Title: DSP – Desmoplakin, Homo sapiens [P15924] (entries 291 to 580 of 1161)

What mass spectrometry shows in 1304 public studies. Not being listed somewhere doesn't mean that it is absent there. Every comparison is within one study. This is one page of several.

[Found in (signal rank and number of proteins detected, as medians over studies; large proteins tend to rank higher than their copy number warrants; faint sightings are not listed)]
* HCT116 cells  no. 530 of 5100 (34 studies, middle half 290 to 820)
* left atrium  no. 540 of 5300 (1 study)
* prostate cancer cells  no. 510 of 4500 (4 studies, 78 to 2300)
* hTERT RPE-1 cells  no. 650 of 7100 (3 studies, 73 to 1300)
* stem cell-derived islets  no. 530 of 4700 (1 study)
* 3D intestinal model  no. 260 of 1100 (1 study)
* SK-BR-3 cells  no. 590 of 5600 (3 studies, 27 to 920)
* WI-38 cells  no. 400 of 2500 (1 study)
* glomeruli  no. 320 of 1600 (3 studies, 36 to 1200)
* A549-ACE2 cells  no. 610 of 5700 (3 studies, 63 to 1600)
* patient-derived tumoroids  no. 670 of 6600 (1 study)
* prostate  no. 410 of 2500 (4 studies, 120 to 1100)
* 22Rv1 cells  no. 590 of 5100 (8 studies, middle half 230 to 2000)
* 1BR3-hTERT cells  no. 720 of 7400 (1 study)
* 1321N1 cells  no. 870 of 11000 (1 study)
* 1411H cells  no. 380 of 2100 (1 study)
* A549-ACE2 cells (Homo sapiens with Severe acute respiratory syndrome coronavirus 2)  no. 640 of 5700 (3 studies, 82 to 1700)
* PEO1 cells  no. 670 of 6300 (1 study)
* kidney organoids  no. 560 of 4200 (1 study)
* astrocytes (Homo sapiens with Human immunodeficiency virus 1 with Severe acute respiratory syndrome coronavirus 2)  no. 640 of 5600 (1 study)
* HepaRG cells  no. 410 of 2200 (1 study)
* hepatic stellate cells  no. 700 of 6400 (1 study)
* thoracic aorta  no. 720 of 6800 (1 study)
* PNT1A cells  no. 640 of 5300 (1 study)
* NCI-H1975 cells  no. 650 of 5500 (2 studies, 150 to 1100)
* CHP-212 cells  no. 390 of 1900 (1 study)
* SW480 cells  no. 720 of 6500 (9 studies, middle half 390 to 1200)
* neuroblastoma cells  no. 430 of 2300 (2 studies, 140 to 730)
* colorectal tumor  no. 570 of 4000 (5 studies, 150 to 1400)
* foreskin fibroblasts  no. 630 of 4900 (2 studies, 150 to 1100)
* left ventricle myocardium  no. 470 of 2700 (3 studies, 300 to 1200)
* HT-29 cells  no. 770 of 7100 (6 studies, 5 to 2200)
* bronchoalveolar lavage fluid  no. 400 of 2000 (3 studies, 350 to 1400)
* cancer-associated fibroblasts  no. 730 of 6400 (1 study)
* trophoblast stem cells  no. 660 of 5200 (2 studies, 12 to 1300)
* RCC4 cells  no. 730 of 6300 (1 study)
* RMG-1 cells  no. 470 of 2500 (1 study)
* RPTEC/TERT1 cells  no. 530 of 3300 (2 studies, 320 to 740)
* type 1 skeletal muscle fibers  no. 410 of 1900 (1 study)
* embryonic stem cells  no. 790 of 7100 (6 studies, 130 to 1900)
* cardiac microtissue  no. 540 of 3300 (1 study)
* HFF-1 cells (Homo sapiens with Monkeypox virus)  no. 520 of 3000 (1 study)
* cardiac organoids  no. 590 of 3900 (1 study)
* Huh7 cells  no. 810 of 7300 (10 studies, middle half 490 to 1500)
* lung alveoli  no. 390 of 1700 (1 study)
* TIG-3 cells  no. 780 of 6700 (1 study)
* pancreatic islets  no. 660 of 4700 (3 studies, 34 to 2300)
* KM12 cells  no. 720 of 5500 (2 studies, 580 to 850)
* SW1710 cells  no. 500 of 2500 (1 study)
* HepG2 cells  no. 780 of 6000 (20 studies, middle half 440 to 1100)
* CFPAC-1 cells  no. 470 of 2200 (2 studies, 430 to 510)
* A549 cells (Homo sapiens with Human adenovirus C serotype 5)  no. 760 of 5600 (1 study)
* liver metastasis  no. 860 of 7000 (1 study)
* blood serum  no. 200 of 360 (7 studies, 70 to 300)
* A431 cells  no. 810 of 6200 (4 studies, 350 to 1000)
* U1 cells (Homo sapiens with Human immunodeficiency virus 1)  no. 830 of 6400 (1 study)
* jejunal enterocytes  no. 820 of 6200 (1 study)
* MFM223 and MDA-MB-231 cells  no. 880 of 6900 (1 study)
* trophectoderm-like cells  no. 1000 of 8600 (1 study)
* jejunal enteroids  no. 880 of 6700 (1 study)
* A549 cells (Homo sapiens with Influenza B virus)  no. 790 of 5300 (1 study)
* amniotic fluid cells  no. 460 of 1800 (3 studies, 260 to 640)
* placenta  no. 430 of 1500 (2 studies, 320 to 540)
* Flp-In T-REx 293 cells  no. 1000 of 8300 (1 study)
* OVCAR-8 cells  no. 870 of 6000 (3 studies, 21 to 980)
* dermal microvascular endothelial cells  no. 920 of 6700 (2 studies, 130 to 1700)
* mature monocyte-derived dendritic cells (Homo sapiens with human herpesvirus 2)  no. 690 of 3800 (1 study)
* alveolar type 2 epithelial cells  no. 570 of 2600 (1 study)
* EGI-1 cells  no. 860 of 5800 (1 study)
* blood platelets  no. 620 of 3000 (2 studies, 120 to 1100)
* astrocytes (Homo sapiens with Severe acute respiratory syndrome coronavirus 2)  no. 850 of 5600 (1 study)
* lung airway cells  no. 440 of 1500 (1 study)
* Expi293F cells  no. 670 of 3400 (1 study)
* urine  no. 440 of 1400 (8 studies, middle half 190 to 720)
* T-REx-293 cells  no. 990 of 7100 (2 studies, 170 to 1800)
* monocytes  no. 600 of 2600 (2 studies, 240 to 960)
* choroid plexus organoids  no. 940 of 6300 (1 study)
* T24 cells  no. 910 of 5700 (3 studies, 280 to 3800)
* vitreous humor  no. 310 of 650 (2 studies, 300 to 320)
* valve interstitial cells  no. 1000 of 7600 (1 study)
* ocular surface  no. 490 of 1600 (1 study)
* liver sinusoidal endothelial cells  no. 1000 of 6800 (1 study)
* Tig120 fibroblasts  no. 720 of 3500 (1 study)
* thyroid gland  no. 780 of 4000 (3 studies, 210 to 980)
* uterosacral ligament  no. 370 of 870 (1 study)
* tumor interstitial fluid  no. 590 of 2200 (1 study)
* H9 embryonic stem cells  no. 850 of 4600 (1 study)
* A375 cells  no. 990 of 6100 (5 studies, 480 to 1800)
* BT-20 cells  no. 980 of 6000 (2 studies, 41 to 1900)
* A2780 cells  no. 1000 of 6300 (2 studies, 700 to 1400)
* hepatocyte spheroids  no. 730 of 3200 (3 studies, 230 to 1100)
* municipal wastewater influent (microbial community with Homo sapiens)  no. 1200 of 9000 (1 study)
* ChiPS4 cells  no. 800 of 3900 (1 study)
* A549 cells (Homo sapiens with Influenza A virus)  no. 1100 of 7100 (4 studies, 250 to 1800)
* IGROV1 cells  no. 930 of 5200 (1 study)
* HEK293T cells (Homo sapiens with Human immunodeficiency virus 2)  no. 370 of 810 (1 study)
* iPS cells  no. 760 of 3400 (5 studies, 580 to 2700)
* C-28/I2 cells  no. 810 of 3800 (1 study)
* HEK293 cells  no. 1000 of 5900 (49 studies, middle half 490 to 1400)
* skeletal muscle  no. 790 of 3600 (6 studies, 440 to 2500)
* lung tumor  no. 910 of 4700 (5 studies, 160 to 2500)
* cardiac fibroblasts  no. 830 of 3900 (1 study)
* gingival fibroblasts (Homo sapiens with Human alphaherpesvirus 1)  no. 960 of 5200 (1 study)
* bone marrow mesenchymal progenitor cells  no. 780 of 3500 (1 study)
* soleus muscle  no. 910 of 4700 (2 studies, 470 to 1400)
* iPSC-derived endothelial cells  no. 1100 of 6700 (1 study)
* HFE145 cells  no. 660 of 2400 (1 study)
* induced pluripotent stem cells  no. 1100 of 7000 (20 studies, middle half 620 to 1900)
* QBI-293 cells  no. 1100 of 7000 (1 study)
* PC-3 cells  no. 1000 of 5800 (8 studies, middle half 630 to 1700)
* prostate tumor xenograft  no. 530 of 1500 (1 study)
* SiHa cells (Homo sapiens with Human papillomavirus type 16)  no. 860 of 3900 (1 study)
* liver  no. 950 of 4700 (19 studies, middle half 600 to 1400)
* fibroblasts  no. 940 of 4700 (4 studies, 600 to 3000)
* pheochromocytoma cells  no. 840 of 3600 (1 study)
* pancreas  no. 830 of 3600 (6 studies, 300 to 1300)
* CaOV3 cells  no. 990 of 5000 (1 study)
* glioblastoma  no. 1100 of 6000 (2 studies, 180 to 2000)
* chorionic villi  no. 390 of 770 (1 study)
* RT-112 cells  no. 720 of 2600 (2 studies, 350 to 1100)
* OE19 cells  no. 810 of 3200 (1 study)
* LNCaP cells  no. 1000 of 5000 (8 studies, middle half 440 to 1700)
* skin fibroblasts  no. 910 of 4100 (9 studies, middle half 640 to 1500)
* JHOC-5 cells  no. 1200 of 6900 (2 studies, 920 to 1500)
* iPSC-derived myoblasts  no. 1100 of 5700 (1 study)
* sputum  no. 620 of 1800 (3 studies, 87 to 650)
* GAMG cells  no. 1200 of 6600 (1 study)
* SK-MEL-28 cells  no. 1500 of 11000 (1 study)
* liver microtissues  no. 540 of 1300 (1 study)
* 293T cells  no. 1100 of 5400 (2 studies, 150 to 2000)
* U937 cells  no. 1100 of 5100 (2 studies, 580 to 1500)
* CuFi-5 cells  no. 900 of 3700 (1 study)
* intestine  no. 730 of 2400 (2 studies, 420 to 1000)
* HEK293 Flp-In cells  no. 1400 of 8400 (1 study)
* jejunal mucosa  no. 1200 of 6400 (1 study)
* MDA-MB-231 cells  no. 1000 of 4600 (36 studies, middle half 370 to 1700)
* urinary bladder  no. 1000 of 4600 (1 study)
* intracellular in epithelial cells (Pseudomonas aeruginosa with Homo sapiens)  no. 990 of 4200 (1 study)
* meninges  no. 810 of 2800 (2 studies, 560 to 1100)
* type 2 skeletal muscle fibers  no. 670 of 1900 (1 study)
* U251 cells  no. 940 of 3600 (1 study)
* OVSAHO cells  no. 1100 of 5000 (1 study)
* dermal fibroblasts  no. 1200 of 5700 (9 studies, middle half 1100 to 1600)
* CD4+CCR6+ T cells  no. 1100 of 5000 (1 study)
* HFF-1 cells (Homo sapiens with Human betaherpesvirus 5)  no. 1100 of 5100 (1 study)
* Huh1 cells  no. 1200 of 5900 (2 studies, 290 to 2200)
* HEK293T cells (Homo sapiens with Human immunodeficiency virus 1)  no. 480 of 890 (1 study)
* lung  no. 1100 of 4700 (7 studies, 150 to 2300)
* NCI-H660 cells  no. 1600 of 9500 (1 study)
* H441 cells  no. 1400 of 7600 (3 studies, 140 to 3600)
* HEK293T cells  no. 1200 of 5500 (42 studies, middle half 860 to 2200)
* CA1 region of hippocampus  no. 1200 of 5300 (1 study)
* EBC-1 cells  no. 1200 of 5000 (2 studies, 560 to 1800)
* blood plasma  no. 400 of 590 (5 studies, 210 to 730)
* substantia nigra  no. 1200 of 5200 (1 study)
* cerebrospinal fluid  no. 530 of 1000 (6 studies, 260 to 660)
* mural thrombus  no. 700 of 1700 (1 study)
* COR-L24 cells  no. 1500 of 8500 (1 study)
* induced hepatocytes  no. 1300 of 5900 (1 study)
* bone marrow stromal cells  no. 900 of 2800 (2 studies)
* primary hepatocytes  no. 1200 of 5400 (2 studies, 1000 to 1500)
* HFF-1 cells  no. 1200 of 4700 (4 studies, 500 to 5100)
* neural progenitor cells  no. 1200 of 4700 (4 studies, 360 to 4600)
* HPNE cells  no. 1200 of 4900 (1 study)
* cerebral cortex  no. 1300 of 5500 (3 studies, 1200 to 1800)
* HAP1 cells  no. 1500 of 7100 (11 studies, middle half 520 to 1700)
* Flp-In 293 cells  no. 1500 of 7700 (1 study)
* KM12C cells  no. 1400 of 6800 (1 study)
* neutrophils  no. 930 of 2700 (2 studies, 570 to 1300)
* midbrain organoids  no. 1400 of 6300 (1 study)
* dermal interstitial fluid  no. 550 of 900 (1 study)
* H1975 cells  no. 1000 of 3000 (1 study)
* synovial fibroblasts  no. 1400 of 6000 (1 study)
* 3D bone model  no. 1100 of 3300 (1 study)
* thrombus  no. 890 of 2300 (1 study)
* tear fluid  no. 1000 of 3000 (5 studies, 250 to 1400)
* KM12SM cells  no. 1500 of 6700 (1 study)
* endometrium  no. 1200 of 4000 (1 study)
* VCaP cells  no. 1500 of 6300 (2 studies, 530 to 2400)
* OCI-AML3 cells  no. 1200 of 4100 (1 study)
* bone marrow mesenchymal stromal cells  no. 1400 of 4800 (2 studies, 340 to 2400)
* KM12L4a cells  no. 1500 of 5600 (1 study)
* BEAS-2B cells  no. 1300 of 4400 (2 studies, 130 to 2400)
* blastocyst  no. 1500 of 5800 (1 study)
* NCI-H2030 cells  no. 1400 of 5000 (1 study)
* high-grade glioma  no. 1300 of 4600 (1 study)
* HCC1937 cells  no. 1300 of 4100 (1 study)
* dermal lymphatic endothelial cells  no. 1400 of 4600 (1 study)
* drain fluid  no. 690 of 1100 (1 study)
* 2102Ep cells  no. 1100 of 3200 (1 study)
* hTERT-BJ-5ta fibroblasts  no. 980 of 2300 (1 study)
* blood neutrophils  no. 1200 of 3500 (6 studies, 360 to 2100)
* coronary artery smooth muscle cells  no. 1200 of 3600 (2 studies, 970 to 1500)
* bile  no. 930 of 2000 (2 studies, 910 to 950)
* astrocytes  no. 1500 of 4800 (2 studies, 1000 to 1900)
* adipose-derived stem cells  no. 1200 of 3100 (1 study)
* CD8+ T cells  no. 1200 of 2900 (1 study)
* PC-3 and PC-3M cells  no. 1100 of 2600 (1 study)
* neuroepithelial stem cells  no. 1200 of 3200 (1 study)
* monocyte-derived mature dendritic cells (Homo sapiens with Human alphaherpesvirus 2)  no. 1300 of 3900 (1 study)
* temporal cortex  no. 1600 of 5300 (1 study)
* platelets  no. 1300 of 3800 (2 studies, 910 to 1800)
* HEK293A cells  no. 1500 of 4400 (1 study)
* HMC3 cells  no. 2000 of 8100 (2 studies, 430 to 3500)
* colon cancer cells  no. 1700 of 6100 (1 study)
* podocytes  no. 1200 of 2700 (2 studies, 930 to 1400)
* cerebral organoids  no. 1700 of 5400 (7 studies, 260 to 3800)
* sperm  no. 1500 of 4500 (6 studies, 66 to 2900)
* HCT-15 cells  no. 1700 of 5900 (2 studies, 820 to 2600)
* brain microvascular endothelial cells  no. 1600 of 4900 (3 studies, 1000 to 1800)
* MIA PaCa-2 cells  no. 1900 of 6800 (5 studies, 1300 to 2700)
* bile duct  no. 1500 of 4600 (1 study)
* HSMM-C3 cells  no. 1500 of 4100 (1 study)
* A549-ACE2 cells (Homo sapiens with Severe acute respiratory syndrome-related coronavirus)  no. 1700 of 5700 (1 study)
* kidney  no. 1300 of 3200 (7 studies, 440 to 1600)
* carotid atherosclerotic plaque  no. 1500 of 4400 (1 study)
* skin mast cells  no. 1200 of 2900 (1 study)
* Huh7 xenograft tumor (Homo sapiens with Mus musculus)  no. 1500 of 4400 (1 study)
* bone marrow plasma cells  no. 1500 of 3900 (1 study)
* anterior lens capsule  no. 1700 of 5500 (1 study)
* PSN1 cells  no. 2200 of 8900 (1 study)
* skull  no. 1500 of 4200 (2 studies, 1200 to 1900)
* visceral adipose tissue  no. 1100 of 2300 (1 study)
* B-ALL cells  no. 1000 of 1800 (1 study)
* medulloblastoma tumor  no. 2100 of 8300 (1 study)
* H1944 cells  no. 1200 of 2700 (1 study)
* nasal secretions  no. 890 of 1400 (1 study)
* duodenum  no. 920 of 1500 (1 study)
* RPE1 cells  no. 1300 of 3000 (3 studies, 520 to 1900)
* HT-1080 cells  no. 2200 of 8200 (3 studies, 1100 to 3300)
* olfactory mucosa  no. 1400 of 3300 (1 study)
* rectal cancer  no. 1500 of 4000 (1 study)
* lymph node perfusate  no. 940 of 1500 (1 study)
* adipose tissue mast cells  no. 1400 of 3000 (1 study)
* epithelial cells  no. 1300 of 2900 (1 study)
* HEK293T cells (Homo sapiens with Severe acute respiratory syndrome coronavirus 2)  no. 1800 of 5200 (1 study)
* T cells  no. 1700 of 4400 (5 studies, 980 to 3500)
* HUVEC-CS cells  no. 1900 of 5900 (1 study)
* hippocampus  no. 1800 of 5300 (1 study)
* Hs 578T cells  no. 1900 of 5800 (1 study)
* Burkitt lymphoma tumor  no. 1700 of 4900 (1 study)
* DU145 cells  no. 2000 of 6200 (2 studies, 1600 to 2300)
* melanoma tumor  no. 1300 of 2700 (1 study)
* subcutaneous adipose tissue  no. 1600 of 3900 (3 studies, 1000 to 2500)
* iPSC-derived cardiomyocyte differentiation culture  no. 1700 of 4400 (1 study)
* OV231 cells  no. 2200 of 7200 (1 study)
* KBM-7 cells  no. 2200 of 7500 (1 study)
* DAOY cells  no. 2000 of 5900 (2 studies, 1500 to 2500)
* synovial membrane  no. 2200 of 7000 (1 study)
* HLE-B3 cells  no. 1800 of 4600 (1 study)
* UMRC-2 cells  no. 1300 of 2400 (1 study)
* CD4+ T cells  no. 2300 of 7700 (1 study)
* teratoma  no. 1500 of 3400 (1 study)
* MM.1S cells  no. 2200 of 6800 (5 studies, 260 to 3300)
* olfactory neuroepithelial cells  no. 1400 of 2900 (1 study)
* Hs 766T cells  no. 1300 of 2400 (2 studies, 1200 to 1400)
* bone marrow  no. 1200 of 1900 (1 study)
* frontal cortex  no. 1900 of 5300 (2 studies, 1300 to 2500)
* RD cells  no. 1900 of 5100 (1 study)
* PANC-1 and stellate cell co-culture  no. 1200 of 2000 (1 study)
* iPSC-derived microglia  no. 1900 of 4800 (2 studies, 1200 to 2700)
* right ventricle myocardium  no. 1400 of 2600 (1 study)
* medulla oblongata  no. 1500 of 2900 (1 study)
* NCI-H1650 cells  no. 1600 of 3300 (1 study)
* colon submucosa/wall  no. 1600 of 3000 (1 study)
* macrophages  no. 1700 of 3600 (2 studies)
* induced neurons  no. 2300 of 6500 (2 studies, 1800 to 2800)
* HUVEC  no. 2100 of 5200 (2 studies, 1400 to 2700)
* QH cells  no. 1700 of 3500 (1 study)
* CD8+ T cell clones  no. 1500 of 2800 (1 study)
* white matter  no. 1600 of 3100 (2 studies, 720 to 2500)
* adrenal gland  no. 2500 of 6900 (2 studies, 2400 to 2500)
* muscle-tendon tissue  no. 1600 of 3000 (1 study)
* differentiated neurons  no. 1700 of 3200 (1 study)
* lung adenocarcinoma cells  no. 2600 of 7100 (2 studies, 710 to 4400)
* KGN cells  no. 1900 of 4100 (3 studies, 770 to 2200)
* SH-SY5Y cells  no. 2400 of 6400 (4 studies, 550 to 4800)
* SaOS-2 cells  no. 2200 of 5400 (2 studies, 380 to 4100)
* skeletal muscle myotubes  no. 1800 of 3400 (2 studies, 1600 to 2100)
* infrarenal aorta  no. 1500 of 2300 (1 study)
* CHLA-266 cells  no. 1700 of 2700 (1 study)
* MDA-MB-415 cells  no. 2100 of 4000 (1 study)
* LPS141 cells  no. 2700 of 6600 (1 study)
* SK-N-BE(2) cells  no. 2500 of 5600 (1 study)
* cortical organoids  no. 2300 of 4800 (1 study)
* NT2-D1 cells  no. 2300 of 4800 (1 study)
* pancreatic cancer cells  no. 2600 of 6300 (3 studies, 2100 to 4300)
* fibroblasts (Homo sapiens with human cytomegalovirus)  no. 2700 of 6600 (1 study)
* germinal vesicle oocytes  no. 2600 of 6000 (1 study)
* WPMY-1 cells  no. 1900 of 3100 (1 study)